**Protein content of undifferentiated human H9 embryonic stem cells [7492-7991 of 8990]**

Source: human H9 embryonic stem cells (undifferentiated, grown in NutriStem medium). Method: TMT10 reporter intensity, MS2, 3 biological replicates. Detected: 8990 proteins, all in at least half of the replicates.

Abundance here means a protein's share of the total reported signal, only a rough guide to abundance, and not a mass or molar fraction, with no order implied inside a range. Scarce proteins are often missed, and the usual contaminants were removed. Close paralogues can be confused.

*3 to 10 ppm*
ATP-binding cassette sub-family A member 2 (ABCA2); Monoacylglycerol lipase ABHD2 (ABHD2); A disintegrin and metalloproteinase with thrombospondin motifs 4 (ADAMTS4); ADAMTS-like protein 1 (ADAMTSL1); Double-stranded RNA-specific editase 1 (ADARB1); Adhesion G-protein coupled receptor G2 (ADGRG2); Adhesion G protein-coupled receptor L1 (ADGRL1); Apoptosis-enhancing nuclease (AEN); Cytosolic 10-formyltetrahydrofolate dehydrogenase (ALDH1L1).
Alpha-ketoglutarate-dependent dioxygenase alkB homolog 3 (ALKBH3); Alpha-ketoglutarate-dependent dioxygenase alkB homolog 7, mitochondrial (ALKBH7); Angiopoietin-1 (ANGPT1); Ankyrin repeat domain-containing protein 16 (ANKRD16); Ankyrin repeat domain-containing protein 39 (ANKRD39); Ankyrin repeat domain-containing protein 40 (ANKRD40); AP-4 complex subunit beta-1 (AP4B1); AP-5 complex subunit beta-1 (AP5B1); DNA dC->dU-editing enzyme APOBEC-3C (APOBEC3C).
Rho GTPase-activating protein 23 (ARHGAP23); Rho GTPase-activating protein 39 (ARHGAP39); Rho GTPase-activating protein 42 (ARHGAP42); Rho guanine nucleotide exchange factor 19 (ARHGEF19); Rho guanine nucleotide exchange factor 9 (ARHGEF9); ADP-ribosylation factor-like protein 6-interacting protein 6 (ARL6IP6); Arylsulfatase K (ARSK); Protein ARV1 (ARV1); Ankyrin repeat and SOCS box protein 3 (ASB3).
Copper-transporting ATPase 1 (ATP7A); 5-azacytidine-induced protein 2 (AZI2); Bromo adjacent homology domain-containing 1 protein (BAHD1); Bargin (BARGIN); Bcl-2-like protein 12 (BCL2L12); BCL-6 corepressor-like protein 1 (BCORL1); Transcription factor TFIIIB component B'' homolog (BDP1); BEN domain-containing protein 5 (BEND5); Golgin-45 (BLZF1).
BLOC-1-related complex subunit 8 (BORCS8); BTB/POZ domain-containing protein 10 (BTBD10); Uncharacterized protein C15orf39 (C15orf39); UPF0547 protein C16orf87 (C16orf87); Uncharacterized protein C1orf226 (C1orf226); UPF0461 protein C5orf24 (C5orf24); Carbonic anhydrase 5B, mitochondrial (CA5B); CDK5 and ABL1 enzyme substrate 1 (CABLES1); Calcium homeostasis modulator protein 5 (CALHM5).
Calcium/calmodulin-dependent protein kinase type 1D (CAMK1D); Calpain-15 (CAPN15); Caspase-10 (CASP10); Caspase-4 (CASP4); Zinc finger protein castor homolog 1 (CASZ1); Caveolae-associated protein 2 (CAVIN2); Voltage-dependent calcium channel beta subunit-associated regulatory protein (CBARP); Coiled-coil domain-containing protein 127 (CCDC127); Coiled-coil domain-containing protein 28A (CCDC28A).
Cyclin-C (CCNC); Cyclin-D1-binding protein 1 (CCNDBP1); Codanin-1 (CDAN1); Cadherin-20 (CDH20); Cyclin-dependent kinase 18 (CDK18); Centromere protein L (CENPL); Centrosomal protein of 152 kDa (CEP152); Centrosomal protein of 68 kDa (CEP68); Centrosomal protein of 89 kDa (CEP89).
Inactive glycosyltransferase 25 family member 3 (CERCAM); Ceramide synthase 1 (CERS1); Coiled-coil-helix-coiled-coil-helix domain-containing protein 7 (CHCHD7); Muscarinic acetylcholine receptor M2 (CHRM2); Carbohydrate sulfotransferase 3 (CHST3); H(+)/Cl(-) exchange transporter 6 (CLCN6); Claudin-10 (CLDN10); Claudin domain-containing protein 1 (CLDND1); C-type lectin domain family 19 member A (CLEC19A).
Dual specificity protein kinase CLK2 (CLK2); Calsyntenin-3 (CLSTN3); CKLF-like MARVEL transmembrane domain-containing protein 3 (CMTM3); CKLF-like MARVEL transmembrane domain-containing protein 6 (CMTM6); Cap-specific mRNA (nucleoside-2'-O-)-methyltransferase 2 (CMTR2); Connector enhancer of kinase suppressor of ras 2 (CNKSR2); Metal transporter CNNM4 (CNNM4); Contactin-5 (CNTN5); Cytochrome c oxidase assembly factor 5 (COA5).
Cochlin (COCH); Collagen alpha-6(IV) chain (COL4A6); Collagen alpha-1(VII) chain (COL7A1); Collectin-12 (COLEC12); Coordinator of PRMT5 and differentiation stimulator (COPRS); Cytochrome c oxidase assembly protein COX19 (COX19); Cytochrome c oxidase subunit 6A1, mitochondrial (COX6A1); Cytoplasmic polyadenylation element-binding protein 4 (CPEB4); Carboxypeptidase Q (CPQ).
Cardiolipin synthase (CMP-forming) (CRLS1); D-ribitol-5-phosphate cytidylyltransferase (CRPPA); Cryptochrome-1 (CRY1); Chondroitin sulfate N-acetylgalactosaminyltransferase 2 (CSGALNACT2); Casein kinase I isoform gamma-1 (CSNK1G1); Plasma membrane ascorbate-dependent reductase CYBRD1 (CYBRD1); Cytochrome P450 1B1 (CYP1B1); CYFIP-related Rac1 interactor A (CYRIA); Cytohesin-3 (CYTH3).
DALR anticodon-binding domain-containing protein 3 (DALRD3); DDB1- and CUL4-associated factor 10 (DCAF10); DDB1- and CUL4-associated factor 12-like protein 1 (DCAF12L1); DET1- and DDB1-associated protein 1 (DDA1); Probable ATP-dependent RNA helicase DDX60 (DDX60); Protein DENND6A (DENND6A); GATOR1 complex protein DEPDC5 (DEPDC5); Derlin-2 (DERL2); Dehydrogenase/reductase SDR family member 13 (DHRS13).
Short-chain dehydrogenase/reductase 3 (DHRS3); GTP-binding protein Di-Ras1 (DIRAS1); Disks large homolog 4 (DLG4); DnaJ homolog subfamily C member 14 (DNAJC14); DNL-type zinc finger protein (DNLZ); Dynamin-3 (DNM3); Docking protein 1 (DOK1); Zinc finger protein neuro-d4 (DPF1); Dolichol-phosphate mannosyltransferase subunit 3 (DPM3).
Dipeptidyl peptidase 8 (DPP8); Dihydropyrimidine dehydrogenase [NADP(+)] (DPYD); Dual specificity protein phosphatase 9 (DUSP9); Cytoplasmic dynein 2 intermediate chain 2 (DYNC2I2); Dynein light chain Tctex-type 3 (DYNLT3); Dysferlin (DYSF); ER degradation-enhancing alpha-mannosidase-like protein 2 (EDEM2); Endonuclease/exonuclease/phosphatase family domain-containing protein 1 (EEPD1); EF-hand calcium-binding domain-containing protein 14 (EFCAB14).
EF-hand calcium-binding domain-containing protein 7 (EFCAB7); EGF-containing fibulin-like extracellular matrix protein 2 (EFEMP2); Ephrin-B2 (EFNB2); Ephrin-B3 (EFNB3); Embryonal Fyn-associated substrate (EFS); Engulfment and cell motility protein 3 (ELMO3); Elongator complex protein 5 (ELP5); Structure-specific endonuclease subunit EME1 (EME1); Cytosolic endo-beta-N-acetylglucosaminidase (ENGASE).
Autotaxin (ENPP2); Nucleoside diphosphate phosphatase ENTPD5 (ENTPD5); Band 4.1-like protein 4B (EPB41L4B); Enhancer of polycomb homolog 2 (EPC2); Mammalian ependymin-related protein 1 (EPDR1); Endogenous retroviral envelope protein HEMO (ERVMER34-1); Exonuclease 1 (EXO1); Exostosin-1 (EXT1); Fatty-acid amide hydrolase 1 (FAAH).
Serine protease FAM111A (FAM111A); Protein FAM168A (FAM168A); Protein FAM204A (FAM204A); Protein FAM234A (FAM234A); Protein FAM234B (FAM234B); Fanconi-associated nuclease 1 (FAN1); Fanconi anemia group F protein (FANCF); FERM, ARHGEF and pleckstrin domain-containing protein 2 (FARP2); F-box DNA helicase 1 (FBH1).
Fibulin-7 (FBLN7); F-box only protein 10 (FBXO10); F-box only protein 4 (FBXO4); F-box only protein 42 (FBXO42); F-box only protein 44 (FBXO44); F-box only protein 46 (FBXO46); F-box/WD repeat-containing protein 4 (FBXW4); F-box/WD repeat-containing protein 9 (FBXW9); Fermitin family homolog 3 (FERMT3).
FH2 domain-containing protein 1 (FHDC1); FHF complex subunit HOOK-interacting protein 1B (FHIP1B); Fidgetin-like protein 2 (FIGNL2); Leucine-rich repeat transmembrane protein FLRT2 (FLRT2); Formin like 1 (FMNL1); Forkhead box protein D3 (FOXD3); FAD-dependent oxidoreductase domain-containing protein 2 (FOXRED2); Folylpolyglutamate synthase, mitochondrial (FPGS); Fibroblast growth factor receptor substrate 2 (FRS2).
Frizzled-3 (FZD3); Polypeptide N-acetylgalactosaminyltransferase 6 (GALNT6); Beta-1,3-galactosyl-O-glycosyl-glycoprotein beta-1,6-N-acetylglucosaminyltransferase (GCNT1); Ganglioside-induced differentiation-associated protein 1-like 1 (GDAP1L1); Flap endonuclease GEN homolog 1 (GEN1); Glucose-fructose oxidoreductase domain-containing protein 2 (GFOD2); GDNF family receptor alpha-1 (GFRA1); Gametogenetin-binding protein 2 (GGNBP2); Glutathione hydrolase 7 (GGT7).
Glutaredoxin-1 (GLRX); Glycosyltransferase 8 domain-containing protein 2 (GLT8D2); N-acetylglucosamine-1-phosphotransferase subunit gamma (GNPTG); GRAM domain-containing protein 4 (GRAMD4); Gremlin-2 (GREM2); Gastrin-releasing peptide receptor (GRPR); Homocysteine-responsive endoplasmic reticulum-resident ubiquitin-like domain member 1 protein (HERPUD1); Hexosaminidase D (HEXD); Holliday junction recognition protein (HJURP).
11-beta-hydroxysteroid dehydrogenase type 2 (HSD11B2); Heat shock factor protein 2 (HSF2); Putative heat shock protein HSP 90-beta 4 (HSP90AB4P); Islet cell autoantigen 1 (ICA1); Interleukin-1 receptor accessory protein (IL1RAP); Immunoglobulin-like domain-containing receptor 2 (ILDR2); T-cell immunomodulatory protein (ITFG1); Integrin beta-6 (ITGB6); Junctional adhesion molecule B (JAM2).
Junctophilin-2 (JPH2); Transcription factor JunB (JUNB); KN motif and ankyrin repeat domain-containing protein 4 (KANK4); Keratinocyte-associated transmembrane protein 2 (KCT2); Protein TALPID3 (KIAA0586); Uncharacterized protein KIAA1958 (KIAA1958); Kinesin-like protein KIFC3 (KIFC3); Centrosomal protein kizuna (KIZ); Kelch domain-containing protein 2 (KLHDC2).
Kelch-like protein 22 (KLHL22); Kelch-like protein 36 (KLHL36); Histone-lysine N-methyltransferase KMT5C (KMT5C); Krev interaction trapped protein 1 (KRIT1); Ligand-dependent corepressor (LCOR); Lipoyl synthase, mitochondrial (LIAS); LIM and senescent cell antigen-like-containing domain protein 2 (LIMS2); Lysosomal cobalamin transport escort protein LMBD1 (LMBRD1); G-protein coupled receptor-associated protein LMBRD2 (LMBRD2).
Ligand of Numb protein X 2 (LNX2); Leucine-rich repeat and calponin homology domain-containing protein 1 (LRCH1); Low-density lipoprotein receptor-related protein 10 (LRP10); Leucine-rich repeat-containing protein 45 (LRRC45); Volume-regulated anion channel subunit LRRC8C (LRRC8C); MAP kinase-activating death domain protein (MADD); Alpha-mannosidase 2C1 (MAN2C1); Glycoprotein endo-alpha-1,2-mannosidase (MANEA); Microtubule-associated protein 1 light chain 3 alpha (MAP1LC3A).
Dual specificity mitogen-activated protein kinase kinase 5 (MAP2K5); Mitogen-activated protein kinase kinase kinase kinase 2 (MAP4K2); Microtubule-associated protein 9 (MAP9); N6-Methyl-AMP deaminase (MAPDA); Mitogen-activated protein kinase 10 (MAPK10); C-Jun-amino-terminal kinase-interacting protein 3 (MAPK8IP3); E3 ubiquitin-protein ligase MARCHF5 (MARCHF5); E3 ubiquitin-protein ligase MARCHF7 (MARCHF7); Protein Mdm4 (MDM4).
Mediator of RNA polymerase II transcription subunit 21 (MED21); Mediator of RNA polymerase II transcription subunit 31 (MED31); Mediator of RNA polymerase II transcription subunit 7 (MED7); Multiple epidermal growth factor-like domains protein 8 (MEGF8); Methionine aminopeptidase 1D, mitochondrial (METAP1D); tRNA N(3)-cytidine methyltransferase METTL6 (METTL6); Major facilitator superfamily domain-containing protein 12 (MFSD12); Alpha-1,6-mannosylglycoprotein 6-beta-N-acetylglucosaminyltransferase A (MGAT5); E3 ubiquitin-protein ligase MIB2 (MIB2).
Mesoderm induction early response protein 2 (MIER2); Mesoderm induction early response protein 3 (MIER3); MAP kinase-interacting serine/threonine-protein kinase 1 (MKNK1); Molybdenum cofactor sulfurase (MOCOS); Motile sperm domain-containing protein 1 (MOSPD1); M-phase-specific PLK1-interacting protein (MPLKIP); MRG/MORF4L-binding protein (MRGBP); rRNA methyltransferase 1, mitochondrial (MRM1); Large ribosomal subunit protein uL18m (MRPL18).
Large ribosomal subunit protein mL63 (MRPL57); Homeobox protein MSX-2 (MSX2); Mitochondrial fission regulator 1-like (MTFR1L); Mitochondrial fission regulator 2 (MTFR2); Phosphatidylinositol-3-phosphate phosphatase MTMR7 (MTMR7); Protein MTSS 2 (MTSS2); Myosin-7 (MYH7/MYH3); Mitotic-spindle organizing protein 1 (MZT1); N-alpha-acetyltransferase 20 (NAA20).
N-alpha-acetyltransferase 38, NatC auxiliary subunit (NAA38); N-acylneuraminate-9-phosphatase (NANP); Beta-soluble NSF attachment protein (NAPB); Arylamine N-acetyltransferase 1 (NAT1); Neuron navigator 3 (NAV3); NEDD4 family-interacting protein 2 (NDFIP2); Necdin (NDN); NADH dehydrogenase (ubiquinone) complex I, assembly factor 6 (NDUFAF6); NADH dehydrogenase [ubiquinone] 1 beta subcomplex subunit 1 (NDUFB1).
Neurofilament light polypeptide (NEFL); Nuclear transcription factor Y subunit alpha (NFYA); Nuclear transcription factor Y subunit beta (NFYB); Neuroligin-3 (NLGN3); Nucleolar protein 3 (NOL3); Non-structural maintenance of chromosomes element 4 homolog A (NSMCE4A); Dehydrodolichyl diphosphate synthase complex subunit NUS1 (NUS1); NTF2-related export protein 2 (NXT2); Overexpressed in colon carcinoma 1 protein (OCC1).
N-glycosylase/DNA lyase (OGG1); Calcium release-activated calcium channel protein 1 (ORAI1); Protein OSCP1 (OSCP1); OTU domain-containing protein 3 (OTUD3); Polyadenylate-binding protein-interacting protein 2B (PAIP2B); Serine/threonine-protein kinase PAK 3 (PAK3); Partner and localizer of BRCA2 (PALB2); Partitioning defective 3 homolog B (PARD3B); Phenazine biosynthesis-like domain-containing protein (PBLD).
Pre-B-cell leukemia transcription factor 3 (PBX3); Protocadherin gamma-A12 (PCDHGA12); Proprotein convertase subtilisin/kexin type 5 (PCSK5); PDZ domain-containing protein 4 (PDZD4); Phosphoglycerate mutase 2 (PGAM2); CDP-diacylglycerol--glycerol-3-phosphate 3-phosphatidyltransferase, mitochondrial (PGS1); Phosphorylase b kinase regulatory subunit alpha, skeletal muscle isoform (PHKA1); Pleckstrin homology-like domain family A member 1 (PHLDA1); Pleckstrin homology-like domain family A member 2 (PHLDA2).
E3 SUMO-protein ligase PIAS2 (PIAS2); Phosphatidylinositol N-acetylglucosaminyltransferase subunit A (PIGA); Phosphatidylinositol N-acetylglucosaminyltransferase subunit H (PIGH); GPI ethanolamine phosphate transferase 1 (PIGN); Phosphatidylinositol 4,5-bisphosphate 3-kinase catalytic subunit beta isoform (PIK3CB); Extracellular tyrosine-protein kinase PKDCC (PKDCC); Tissue-type plasminogen activator (PLAT); Polyisoprenoid diphosphate/phosphate phosphohydrolase PLPP6 (PLPP6); Pyridoxine-5'-phosphate oxidase (PNPO).
Centrosomal protein POC5 (POC5); DNA polymerase epsilon subunit 4 (POLE4); DNA polymerase lambda (POLL); POTE ankyrin domain family member I (POTEI); Liprin-alpha-4 (PPFIA4); Protein phosphatase 1D (PPM1D); Protein phosphatase 1 regulatory subunit 14B (PPP1R14B); PR domain zinc finger protein 10 (PRDM10); PR domain zinc finger protein 15 (PRDM15).
PR domain zinc finger protein 2 (PRDM2); Phosphatidylinositol 3,4,5-trisphosphate-dependent Rac exchanger 2 protein (PREX2); Prickle-like protein 1 (PRICKLE1); 5'-AMP-activated protein kinase subunit beta-2 (PRKAB2); Protein kinase C beta type (PRKCB); Serine/threonine-protein kinase D3 (PRKD3); Proline and serine-rich protein 2 (PROSER2); Prostasin (PRSS8); Protein prune homolog 2 (PRUNE2).
Proteasome assembly chaperone 3 (PSMG3); Receptor-type tyrosine-protein phosphatase U (PTPRU); Peptidyl-tRNA hydrolase (PTRH1); tRNA pseudouridine synthase Pus10 (PUS10); Peroxisomal membrane protein 4 (PXMP4); Rab11 family-interacting protein 2 (RAB11FIP2); Rab11 family-interacting protein 4 (RAB11FIP4); Ras-related protein Rab-33B (RAB33B); Ras-related protein Rab-38 (RAB38).
Rab-3A-interacting protein (RAB3IP); Ras-related protein Rab-4B (RAB4B); Ras-related C3 botulinum toxin substrate 3 (RAC3); RAS guanyl-releasing protein 2 (RASGRP2); Ras association domain-containing protein 3 (RASSF3); Probable RNA-binding protein 18 (RBM18); RNA-binding motif, single-stranded-interacting protein 3 (RBMS3); RCC1 domain-containing protein 1 (RCCD1); ATP-dependent DNA helicase Q4 (RECQL4).
Transcription factor RelB (RELB); RELT-like protein 1 (RELL1); Reticulophagy regulator 3 (RETREG3); Riboflavin kinase (RFK); DNA-binding protein RFX5 (RFX5); Repulsive guidance molecule B (RGMB); Regucalcin (RGN); Regulating synaptic membrane exocytosis protein 4 (RIMS4); RNA ligase 1 (RLIG1).
E3 ubiquitin-protein ligase RLIM (RLIM); Ribonuclease 4 (RNASE4); E3 ubiquitin-protein ligase RNF13 (RNF13); E3 ubiquitin-protein ligase RNF168 (RNF168); E3 ubiquitin-protein ligase NRDP1 (RNF41); Reactive oxygen species modulator 1 (ROMO1); Retinitis pigmentosa 9 protein (RP9); Protein fantom (RPGRIP1L); Regulator of telomere elongation helicase 1 (RTEL1).
RUN domain-containing protein 1 (RUNDC1); RWD domain-containing protein 3 (RWDD3); Protein Smaug homolog 1 (SAMD4A); Suppressor APC domain-containing protein 2 (SAPCD2); Scavenger receptor class F member 2 (SCARF2); Stearoyl-CoA desaturase 5 (SCD5); Schwannomin-interacting protein 1 (SCHIP1/IQCJ-SCHIP1); Signal peptide, CUB and EGF-like domain-containing protein 3 (SCUBE3); Semaphorin-5A (SEMA5A).
Semaphorin-6B (SEMA6B); Semaphorin-6D (SEMA6D); O-phosphoseryl-tRNA(Sec) selenium transferase (SEPSECS); Serine incorporator 5 (SERINC5); Alpha-1-antichymotrypsin (SERPINA3); Pigment epithelium-derived factor (SERPINF1); Sestrin-1 (SESN1); Histone-lysine N-methyltransferase SETD1B (SETD1B); Sideroflexin-4 (SFXN4).
SHANK2; Shiftless antiviral inhibitor of ribosomal frameshifting protein (SHFL); Protein shisa-2 homolog (SHISA2); Single Ig IL-1-related receptor (SIGIRR); Serine/threonine-protein kinase SIK2 (SIK2); Apoptosis regulatory protein Siva (SIVA1); Solute carrier family 22 member 17 (SLC22A17); Mitochondrial adenyl nucleotide antiporter SLC25A23 (SLC25A23); Mitochondrial adenyl nucleotide antiporter SLC25A25 (SLC25A25).
Solute carrier family 25 member 33 (SLC25A33); Mitochondrial glutathione transporter SLC25A40 (SLC25A40); Solute carrier family 25 member 44 (SLC25A44); Sulfate transporter (SLC26A2); Zinc transporter 6 (SLC30A6); Glucose-6-phosphate exchanger SLC37A4 (SLC37A4); Electrogenic sodium bicarbonate cotransporter 1 (SLC4A4); Cationic amino acid transporter 2 (SLC7A2); Solute carrier organic anion transporter family member 4C1 (SLCO4C1).
Protein smoothened (SMO); Sphingomyelin phosphodiesterase 2 (SMPD2); Synaptosomal-associated protein 47 (SNAP47); snRNA-activating protein complex subunit 3 (SNAPC3); Sorting nexin-11 (SNX11); VPS10 domain-containing receptor SorCS1 (SORCS1); VPS10 domain-containing receptor SorCS2 (SORCS2); Transcription factor Sp2 (SP2); Spermatogenesis-associated protein 13 (SPATA13).
Protein spinster homolog 1 (SPNS1); CMP-N-acetylneuraminate-beta-galactosamide-alpha-2,3-sialyltransferase 1 (ST3GAL1); START domain-containing protein 10 (STARD10); SCL-interrupting locus protein (STIL); Stimulator of interferon genes protein (STING1); Serine/threonine-protein kinase STK11 (STK11); STE20-related kinase adapter protein alpha (STRADA); Syntaxin-10 (STX10); Transcription factor SPT20 homolog (SUPT20H).
Transcription initiation protein SPT3 homolog (SUPT3H); STAGA complex 65 subunit gamma (SUPT7L); Histone-lysine N-methyltransferase SUV39H2 (SUV39H2); Rho GTPase-activating protein SYDE1 (SYDE1); Nesprin-3 (SYNE3); Transcription initiation factor TFIID subunit 11 (TAF11); TAF5-like RNA polymerase II p300/CBP-associated factor-associated factor 65 kDa subunit 5L (TAF5L); Transmembrane anterior posterior transformation protein 1 homolog (TAPT1); TBC1 domain family member 14 (TBC1D14).
TBC1 domain family member 16 (TBC1D16); TBC1 domain family member 20 (TBC1D20); TBC1 domain family member 8 (TBC1D8); Tubulin epsilon and delta complex protein 1 (TEDC1); Poly(A) RNA polymerase GLD2 (TENT2); Testis-expressed protein 30 (TEX30); Transcription factor AP-2-alpha (TFAP2A); Transcription factor Dp-1 (TFDP1); Transcription factor Dp-2 (TFDP2).
TGF-beta receptor type-2 (TGFBR2); Peroxynitrite isomerase THAP4 (THAP4); U6 snRNA (guanine-N(2))-methyltransferase THUMPD2 (THUMPD2); TERF1-interacting nuclear factor 2 (TINF2); Transmembrane protein 106B (TMEM106B); Transmembrane protein 120B (TMEM120B); Transmembrane protein 127 (TMEM127); Transmembrane protein 161A (TMEM161A); Transmembrane protein 231 (TMEM231).
Mechanosensitive cation channel TMEM63B (TMEM63B); Transmembrane protein 98 (TMEM98); Transmembrane protein with metallophosphoesterase domain (TMPPE); Protein O-mannosyl-transferase TMTC4 (TMTC4); Poly [ADP-ribose] polymerase tankyrase-2 (TNKS2); Tensin-2 (TNS2); Tumor protein D53 (TPD52L1); Protein-tyrosine sulfotransferase 2 (TPST2); Trafficking protein particle complex subunit 14 (TRAPPC14).
Thyrotropin-releasing hormone-degrading ectoenzyme (TRHDE); E3 ubiquitin-protein ligase TRIM62 (TRIM62); Tetratricopeptide repeat protein 7B (TTC7B); Thioredoxin domain-containing protein 16 (TXNDC16); UDP-N-acetylhexosamine pyrophosphorylase-like protein 1 (UAP1L1); Ubiquitin-like modifier-activating enzyme 7 (UBA7); Netrin receptor UNC5B (UNC5B); Vesicle transport protein USE1 (USE1); Upstream stimulatory factor 1 (USF1).
Ubiquitin carboxyl-terminal hydrolase 40 (USP40); Ubiquitin carboxyl-terminal hydrolase 42 (USP42); Ubiquitin carboxyl-terminal hydrolase 46 (USP46); UV radiation resistance-associated gene protein (UVRAG); UV-stimulated scaffold protein A (UVSSA); Vesicle-associated membrane protein 2 (VAMP2); Transcription cofactor vestigial-like protein 4 (VGLL4); Vacuolar protein sorting-associated protein 37C (VPS37C); Vacuolar protein sorting-associated protein 54 (VPS54).
WD repeat domain-containing protein 83 (WDR83); WD repeat domain phosphoinositide-interacting protein 1 (WIPI1); Xylosyltransferase 1 (XYLT1); Protein YAE1 homolog (YAE1); Protein YIPF4 (YIPF4); Protein YIPF6 (YIPF6); YY1-associated protein 1 (YY1AP1); Zinc finger and BTB domain-containing protein 8A (ZBTB8A); Zinc finger CCCH domain-containing protein 8 (ZC3H8).
Zinc finger CCHC domain-containing protein 7 (ZCCHC7); AN1-type zinc finger protein 3 (ZFAND3); Zinc finger homeobox protein 3 (ZFHX3); Zinc finger homeobox protein 4 (ZFHX4); Zinc finger protein ZFPM1 (ZFPM1); Abscission/NoCut checkpoint regulator (ZFYVE19); 5'-3' DNA helicase ZGRF1 (ZGRF1); Zinc fingers and homeoboxes protein 3 (ZHX3); Zinc finger protein 114 (ZNF114).
Zinc finger protein 208 (ZNF208); Zinc finger protein 260 (ZNF260); Zinc finger protein 280D (ZNF280D); Zinc finger protein 35 (ZNF35); Zinc finger protein 414 (ZNF414); Zinc finger protein 430 (ZNF430); Zinc finger protein 445 (ZNF445); Zinc finger protein 503 (ZNF503); Zinc finger protein 525 (ZNF525).
Zinc finger protein 552 (ZNF552); Zinc finger protein 654 (ZNF654); Zinc finger protein 66 (ZNF66); Zinc finger protein 708 (ZNF708); DNA annealing helicase and endonuclease ZRANB3 (ZRANB3).